Title: H6PD hexose-6-phosphate dehydrogenase (glucose 1-dehydrogenase), Equus caballus

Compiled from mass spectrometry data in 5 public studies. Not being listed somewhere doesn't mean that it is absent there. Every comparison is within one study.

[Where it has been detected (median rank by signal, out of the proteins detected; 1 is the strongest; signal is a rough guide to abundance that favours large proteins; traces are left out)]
* right atrium [#1600 of 3900 (2 studies, 1200 to 2000)]
* left atrium [#1500 of 3100 (3 studies, 1300 to 2200)]
* left ventricle [#1700 of 3600 (2 studies, 1100 to 2300)]
* endometrium [#1400 of 2000 (1 study)]
* right ventricle [#2100 of 4600 (1 study)]

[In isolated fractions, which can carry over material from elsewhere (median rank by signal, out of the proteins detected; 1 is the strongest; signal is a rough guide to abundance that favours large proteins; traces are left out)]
* blood plasma, depleted of abundant proteins [#230 of 930 (1 study)]